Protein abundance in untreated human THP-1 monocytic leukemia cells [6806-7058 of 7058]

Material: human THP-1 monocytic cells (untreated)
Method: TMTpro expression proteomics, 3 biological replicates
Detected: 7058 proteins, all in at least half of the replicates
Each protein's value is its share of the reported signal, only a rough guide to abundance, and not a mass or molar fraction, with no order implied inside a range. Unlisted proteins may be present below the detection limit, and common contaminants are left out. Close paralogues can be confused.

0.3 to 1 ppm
Gene name,Accession,Description
A2ML1,A8K2U0,Alpha-2-macroglobulin-like protein 1
ABITRAM,Q9NX38,Protein Abitram
ALKBH4,Q9NXW9,Alpha-ketoglutarate-dependent dioxygenase alkB homolog 4
AMER1,Q5JTC6,APC membrane recruitment protein 1
AP1M2,Q9Y6Q5,AP-1 complex subunit mu-2
ARHGEF12,Q9NZN5,Rho guanine nucleotide exchange factor 12
ASRGL1,Q7L266,Isoaspartyl peptidase/L-asparaginase
ATP6V1B1,P15313,"V-type proton ATPase subunit B, kidney isoform"
BLZF1,Q9H2G9,Golgin-45
BRIP1,Q9BX63,Fanconi anemia group J protein
BTN2A2,Q8WVV5,Butyrophilin subfamily 2 member A2
CAMKK2,Q96RR4,Calcium/calmodulin-dependent protein kinase kinase 2
CAPN15,O75808,Calpain-15
CCT6B,Q92526,T-complex protein 1 subunit zeta-2
CD320,Q9NPF0,CD320 antigen
CNPY4,Q8N129,Protein canopy homolog 4
DCLRE1C,Q96SD1,Protein artemis
DESI2,Q9BSY9,Deubiquitinase DESI2
DPH3,Q96FX2,Diphthamide biosynthesis protein 3
EPDR1,Q9UM22,Mammalian ependymin-related protein 1
FHIP1B,Q8N612,FHF complex subunit HOOK-interacting protein 1B
GIMAP5,Q96F15,GTPase IMAP family member 5
GPR89A,B7ZAQ6,Golgi pH regulator A
INPP5F,Q9Y2H2,Phosphatidylinositide phosphatase SAC2
KIF3A,Q9Y496,Kinesin-like protein KIF3A
KIZ,Q2M2Z5,Centrosomal protein kizuna
KLHDC2,Q9Y2U9,Kelch domain-containing protein 2
LCMT2,O60294,tRNA wybutosine-synthesizing protein 4
LTBP4,Q8N2S1,Latent-transforming growth factor beta-binding protein 4
MGRN1,O60291,E3 ubiquitin-protein ligase MGRN1
MPLKIP,Q8TAP9,M-phase-specific PLK1-interacting protein
MTHFR,P42898,Methylenetetrahydrofolate reductase (NADPH)
MTMR2,Q13614,"Phosphatidylinositol-3,5-bisphosphate 3-phosphatase MTMR2"
NKX2-4,Q9H2Z4,Homeobox protein Nkx-2.4
NLRP3,Q96P20,"NACHT, LRR and PYD domains-containing protein 3"
PIP4P2,Q8N4L2,"Type 2 phosphatidylinositol 4,5-bisphosphate 4-phosphatase"
PLEKHG2,Q9H7P9,Pleckstrin homology domain-containing family G member 2
POLR2D,O15514,DNA-directed RNA polymerase II subunit RPB4
QPCTL,Q9NXS2,Glutaminyl-peptide cyclotransferase-like protein
RAB12,Q6IQ22,Ras-related protein Rab-12
RGS12,O14924,Regulator of G-protein signaling 12
RPL3L,Q92901,Ribosomal protein uL3-like
SELENOS,Q9BQE4,Selenoprotein S
SIGMAR1,Q99720,Sigma non-opioid intracellular receptor 1
SLC7A6,Q92536,Y+L amino acid transporter 2
SLF2,Q8IX21,SMC5-SMC6 complex localization factor protein 2
SMPD2,O60906,Sphingomyelin phosphodiesterase 2
SRGAP2B,P0DMP2,SLIT-ROBO Rho GTPase-activating protein 2B
STMN3,Q9NZ72,Stathmin-3
SYNPO,Q8N3V7,Synaptopodin
THSD7A,Q9UPZ6,Thrombospondin type-1 domain-containing protein 7A
TMEM115,Q12893,Transmembrane protein 115
TRIM32,Q13049,E3 ubiquitin-protein ligase TRIM32
TRMT61B,Q9BVS5,"tRNA (adenine(58)-N(1))-methyltransferase, mitochondrial"
TUBD1,Q9UJT1,Tubulin delta chain
WDR73,Q6P4I2,Integrator complex assembly factor WDR73
XK,P51811,Endoplasmic reticulum membrane adapter protein XK
ZFP64,Q9NTW7,Zinc finger protein 64
ZNF624,Q9P2J8,Zinc finger protein 624
ZNF66,Q6ZN08,Zinc finger protein 66

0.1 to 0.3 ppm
Gene name,Accession,Protein name
AASS,Q9UDR5,"Alpha-aminoadipic semialdehyde synthase, mitochondrial"
AFAP1,Q8N556,Actin filament-associated protein 1
ANGEL2,Q5VTE6,Protein angel homolog 2
ANKIB1,Q9P2G1,Ankyrin repeat and IBR domain-containing protein 1
ANKRD39,Q53RE8,Ankyrin repeat domain-containing protein 39
APOBEC3D,Q96AK3,DNA dC->dU-editing enzyme APOBEC-3D
ATF6B,Q99941,Cyclic AMP-dependent transcription factor ATF-6 beta
ATL1,Q8WXF7,Atlastin-1
BCL7B,Q9BQE9,B-cell CLL/lymphoma 7 protein family member B
BHLHE22,Q8NFJ8,Class E basic helix-loop-helix protein 22
C3,P01024,Complement C3
CAMK2B,Q13554,Calcium/calmodulin-dependent protein kinase type II subunit beta
CCDC71,Q8IV32,Coiled-coil domain-containing protein 71
CCNL2,Q96S94,Cyclin-L2
CDC42EP3,Q9UKI2,Cdc42 effector protein 3
CEMIP2,Q9UHN6,Cell surface hyaluronidase CEMIP2
CIAO2B,Q9Y3D0,Cytosolic iron-sulfur assembly component 2B
CLSTN1,O94985,Calsyntenin-1
CLTCL1,P53675,Clathrin heavy chain 2
CLUAP1,Q96AJ1,Clusterin-associated protein 1
COMMD8,Q9NX08,COMM domain-containing protein 8
CPNE7,Q9UBL6,Copine-7
CPNE8,Q86YQ8,Copine-8
CPTP,Q5TA50,Ceramide-1-phosphate transfer protein
CRYBB1,P53674,Beta-crystallin B1
CYBC1,Q9BQA9,Cytochrome b-245 chaperone 1
CYTH1,Q15438,Cytohesin-1
DAB2IP,Q5VWQ8,Disabled homolog 2-interacting protein
DCUN1D4,Q92564,DCN1-like protein 4
DEAF1,O75398,Deformed epidermal autoregulatory factor 1 homolog
DENND1C,Q8IV53,DENN domain-containing protein 1C
DGKQ,P52824,Diacylglycerol kinase theta
DMD,P11532,Dystrophin
DOCK8-AS1,Q5T8R8,Uncharacterized protein DOCK8-AS1
DPH1,Q9BZG8,2-(3-amino-3-carboxypropyl)histidine synthase subunit 1
DPH6,Q7L8W6,Diphthine--ammonia ligase
EEF2KMT,Q96G04,Protein-lysine N-methyltransferase EEF2KMT
EGFR,P00533,Epidermal growth factor receptor
EIF4EBP1,Q13541,Eukaryotic translation initiation factor 4E-binding protein 1
EME1,Q96AY2,Structure-specific endonuclease subunit EME1
ENO2,P09104,Gamma-enolase
EPPK1,P58107,Epiplakin
FAM185A,Q8N0U4,Protein FAM185A
FANCA,O15360,Fanconi anemia group A protein
FARP1,Q9Y4F1,"FERM, ARHGEF and pleckstrin domain-containing protein 1"
FBXO46,Q6PJ61,F-box only protein 46
FBXW5,Q969U6,F-box/WD repeat-containing protein 5
FEM1B,Q9UK73,Protein fem-1 homolog B
FERMT2,Q96AC1,Fermitin family homolog 2
FGD2,Q7Z6J4,"FYVE, RhoGEF and PH domain-containing protein 2"
GALNT12,Q8IXK2,Polypeptide N-acetylgalactosaminyltransferase 12
GCHFR,P30047,GTP cyclohydrolase 1 feedback regulatory protein
GDE1,Q9NZC3,Glycerophosphodiester phosphodiesterase 1
GMPR,P36959,GMP reductase 1
GNG7,O60262,Guanine nucleotide-binding protein G(I)/G(S)/G(O) subunit gamma-7
GPANK1,O95872,G patch domain and ankyrin repeat-containing protein 1
GPSM1,Q86YR5,G-protein-signaling modulator 1
GSDMA,Q96QA5,Gasdermin-A
GTF2H3,Q13889,General transcription factor IIH subunit 3
HLA-G,P17693,"HLA class I histocompatibility antigen, alpha chain G"
HMBOX1,Q6NT76,Homeobox-containing protein 1
ICE1,Q9Y2F5,Little elongation complex subunit 1
IFI30,P13284,Gamma-interferon-inducible lysosomal thiol reductase
IGBP1C,A0A1W2PR95,Immunoglobulin-binding protein 1 family member C
IGSF6,O95976,Immunoglobulin superfamily member 6
IRF2BPL,Q9H1B7,Probable E3 ubiquitin-protein ligase IRF2BPL
ITFG2,Q969R8,KICSTOR complex protein ITFG2
ITGAX,P20702,Integrin alpha-X
KCNN2,Q9H2S1,Small conductance calcium-activated potassium channel protein 2
KCNN4,O15554,Intermediate conductance calcium-activated potassium channel protein 4
KCTD15,Q96SI1,BTB/POZ domain-containing protein KCTD15
KLHDC10,Q6PID8,Kelch domain-containing protein 10
KLHL11,Q9NVR0,Kelch-like protein 11
LARP1B,Q659C4,La-related protein 1B
LENG9,Q96B70,Leukocyte receptor cluster member 9
LILRA2,Q8N149,Leukocyte immunoglobulin-like receptor subfamily A member 2
LRRK2,Q5S007,Leucine-rich repeat serine/threonine-protein kinase 2
MED13L,Q71F56,Mediator of RNA polymerase II transcription subunit 13-like
MLXIP,Q9HAP2,MLX-interacting protein
MTAP,Q13126,S-methyl-5'-thioadenosine phosphorylase
MYO1D,O94832,Unconventional myosin-Id
NPRL3,Q12980,GATOR1 complex protein NPRL3
OSGEPL1,Q9H4B0,"tRNA N6-adenosine threonylcarbamoyltransferase, mitochondrial"
PANK2,Q9BZ23,"Pantothenate kinase 2, mitochondrial"
PCNX1,Q96RV3,Pecanex-like protein 1
PDP2,Q9P2J9,"[Pyruvate dehydrogenase [acetyl-transferring]]-phosphatase 2, mitochondrial"
PHF20,Q9BVI0,PHD finger protein 20
PI4K2B,Q8TCG2,Phosphatidylinositol 4-kinase type 2-beta
PIP5K1A,Q99755,Phosphatidylinositol 4-phosphate 5-kinase type-1 alpha
PLAU,P00749,Urokinase-type plasminogen activator
PLBD1,Q6P4A8,Phospholipase B-like 1
PLSCR1,O15162,Phospholipid scramblase 1
PPP1R14C,Q8TAE6,Protein phosphatase 1 regulatory subunit 14C
PRKX,P51817,cAMP-dependent protein kinase catalytic subunit PRKX
PRTFDC1,Q9NRG1,Phosphoribosyltransferase domain-containing protein 1
PSMG4,Q5JS54,Proteasome assembly chaperone 4
R3HDM2,Q9Y2K5,R3H domain-containing protein 2
RAVER2,Q9HCJ3,Ribonucleoprotein PTB-binding 2
RCOR2,Q8IZ40,REST corepressor 2
RERE,Q9P2R6,Arginine-glutamic acid dipeptide repeats protein
REV1,Q9UBZ9,DNA repair protein REV1
REXO1,Q8N1G1,RNA exonuclease 1 homolog
RHBDD3,Q9Y3P4,Rhomboid domain-containing protein 3
RNF10,Q8N5U6,E3 ubiquitin-protein ligase RNF10
RNF4,P78317,E3 ubiquitin-protein ligase RNF4
SEMG2,Q02383,Semenogelin-2
SEZ6L2,Q6UXD5,Seizure 6-like protein 2
SIGLEC5,O15389,Sialic acid-binding Ig-like lectin 5
SLC26A2,P50443,Sulfate transporter
SLC33A1,O00400,Acetyl-coenzyme A transporter 1
SLC36A1,Q7Z2H8,Proton-coupled amino acid transporter 1
SLC38A2,Q96QD8,Sodium-coupled neutral amino acid symporter 2
SLC7A7,Q9UM01,Y+L amino acid transporter 1
SLC9A6,Q92581,Sodium/hydrogen exchanger 6
SPG11,Q96JI7,Spatacsin
SPNS1,Q9H2V7,Protein spinster homolog 1
STRIP2,Q9ULQ0,Striatin-interacting protein 2
SUMO4,Q6EEV6,Small ubiquitin-related modifier 4
TAF5L,O75529,TAF5-like RNA polymerase II p300/CBP-associated factor-associated factor 65 kDa subunit 5L
TBC1D7,Q9P0N9,TBC1 domain family member 7
TCEAL4,Q96EI5,Transcription elongation factor A protein-like 4
TCTN3,Q6NUS6,Tectonic-3
TECPR1,Q7Z6L1,Tectonin beta-propeller repeat-containing protein 1
THBS3,P49746,Thrombospondin-3
TIMM8B,Q9Y5J9,Mitochondrial import inner membrane translocase subunit Tim8 B
TIMP1,P01033,Metalloproteinase inhibitor 1
TMEM9B,Q9NQ34,Transmembrane protein 9B
TMT1A,Q9H8H3,Thiol S-methyltransferase TMT1A
TNFAIP1,Q13829,BTB/POZ domain-containing adapter for CUL3-mediated RhoA degradation protein 2
TOB2,Q14106,Protein Tob2
TRANK1,O15050,TPR and ankyrin repeat-containing protein 1
TREM2,Q9NZC2,Triggering receptor expressed on myeloid cells 2
TRIO,O75962,Triple functional domain protein
TSPYL5,Q86VY4,Testis-specific Y-encoded-like protein 5
TUBB3,Q13509,Tubulin beta-3 chain
TUBGCP6,Q96RT7,Gamma-tubulin complex component 6
TXNDC11,Q6PKC3,Thioredoxin domain-containing protein 11
TYSND1,Q2T9J0,Peroxisomal leader peptide-processing protease
UQCRFS1P1,P0C7P4,Putative cytochrome b-c1 complex subunit Rieske-like protein 1
USP31,Q70CQ4,Ubiquitin carboxyl-terminal hydrolase 31
VGLL4,Q14135,Transcription cofactor vestigial-like protein 4
VPS13D,Q5THJ4,Intermembrane lipid transfer protein VPS13D
WASL,O00401,Actin nucleation-promoting factor WASL
WWP1,Q9H0M0,NEDD4-like E3 ubiquitin-protein ligase WWP1
ZBTB7B,O15156,Zinc finger and BTB domain-containing protein 7B
ZDHHC6,Q9H6R6,Palmitoyltransferase ZDHHC6
ZGRF1,Q86YA3,5'-3' DNA helicase ZGRF1
ZNF189,O75820,Zinc finger protein 189
ZNF391,Q9UJN7,Zinc finger protein 391
ZNF420,Q8TAQ5,Zinc finger protein 420
ZNF468,Q5VIY5,Zinc finger protein 468
ZNF507,Q8TCN5,Zinc finger protein 507
ZNF649,Q9BS31,Zinc finger protein 649
ZNF652,Q9Y2D9,Zinc finger protein 652
ZNF721,Q8TF20,Zinc finger protein 721
ZNF768,Q9H5H4,Zinc finger protein 768
ZNF780B,Q9Y6R6,Zinc finger protein 780B
ZSCAN26,Q16670,Zinc finger and SCAN domain-containing protein 26

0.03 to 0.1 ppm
Gene,Accession,Name
ADSS1,Q8N142,Adenylosuccinate synthetase isozyme 1
ALKBH8,Q96BT7,tRNA (carboxymethyluridine(34)-5-O)-methyltransferase ALKBH8
ANKRD12,Q6UB98,Ankyrin repeat domain-containing protein 12
APOL6,Q9BWW8,Apolipoprotein L6
ATP9A,O75110,Probable phospholipid-transporting ATPase IIA
CCDC82,Q8N4S0,Coiled-coil domain-containing protein 82
CINP,Q9BW66,Cyclin-dependent kinase 2-interacting protein
CRNN,Q9UBG3,Cornulin
DENND2A,Q9ULE3,DENN domain-containing protein 2A
DHX58,Q96C10,ATP-dependent RNA helicase DHX58
DNAAF2,Q9NVR5,Protein kintoun
DNAJB8,Q8NHS0,DnaJ homolog subfamily B member 8
DVL3,Q92997,Segment polarity protein dishevelled homolog DVL-3
ENO4,A6NNW6,Enolase 4
EPHB2,P29323,Ephrin type-B receptor 2
H3-4,Q16695,Histone H3.1t
HELQ,Q8TDG4,Helicase POLQ-like
IFRD1,O00458,Interferon-related developmental regulator 1
JCAD,Q9P266,Junctional cadherin 5-associated protein
MUS81,Q96NY9,Structure-specific endonuclease subunit MUS81
P2RY2,P41231,P2Y purinoceptor 2
PCDHB2,Q9Y5E7,Protocadherin beta-2
PGM2L1,Q6PCE3,"Glucose 1,6-bisphosphate synthase"
RAB11A,P62491,Ras-related protein Rab-11A
RASA2,Q15283,Ras GTPase-activating protein 2
S100P,P25815,Protein S100-P
SAMD4B,Q5PRF9,Protein Smaug homolog 2
SERINC1,Q9NRX5,Serine incorporator 1
SFMBT2,Q5VUG0,Scm-like with four MBT domains protein 2
TASP1,Q9H6P5,Threonine aspartase 1
TMEM263,Q8WUH6,Transmembrane protein 263
TRIM13,O60858,E3 ubiquitin-protein ligase TRIM13
ZNF469,Q96JG9,Zinc finger protein 469
ZNF532,Q9HCE3,Zinc finger protein 532

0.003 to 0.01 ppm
Gene,Protein id,Description
ZBTB17,Q13105,Zinc finger and BTB domain-containing protein 17